**ABHD6 – AB hydrolase-1 domain-containing protein in Gallus gallus [E1C7P7]**

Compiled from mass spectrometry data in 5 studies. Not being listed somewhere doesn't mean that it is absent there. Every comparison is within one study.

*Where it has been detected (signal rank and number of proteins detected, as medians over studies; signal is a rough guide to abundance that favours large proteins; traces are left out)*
- liver	rank 1100 of 5300 (1 study)
- bursa of Fabricius (Gallus gallus with Reticuloendotheliosis virus)	rank 3200 of 5600 (1 study)
- brain	rank 3900 of 6300 (1 study)

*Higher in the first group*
- chondrogenic micromass cultures from chicken embryonic limb bud chondroprogenitor cells | day 15 vs day 1 of chondrogenic culture | 2.1x (n=3)

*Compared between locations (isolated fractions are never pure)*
- Gallus gallus embryo cells | migrasomes (collagen) vs cell body | 2.1x higher (n=3)